# Ubash3b – Ubiquitin associated and SH3 domain containing, B in Rattus norvegicus

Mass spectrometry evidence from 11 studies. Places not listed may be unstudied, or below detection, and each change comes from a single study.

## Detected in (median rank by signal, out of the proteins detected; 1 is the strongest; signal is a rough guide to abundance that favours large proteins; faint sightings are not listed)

- spinal cord  no. 1500 of 6700 (2 studies, 480 to 2600)
- frontal cortex  no. 1900 of 6700 (1 study)
- blood  no. 920 of 1400 (1 study)
- trigeminal ganglion  no. 2100 of 4800 (1 study)
- cerebellar white matter  no. 2200 of 4900 (1 study)
- hippocampus  no. 2800 of 6700 (2 studies, 1000 to 4500)
- cerebellum molecular layer  no. 2500 of 5100 (1 study)
- NR8383 cells  no. 2800 of 6000 (1 study)
- neurointermediate lobe of pituitary  no. 4600 of 7800 (1 study)

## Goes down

- 7-day myotubes vs undifferentiated myoblasts — membrane-enriched fraction of rat L6 myoblast cell line differentiated into myotubes — 1.3x (n=3)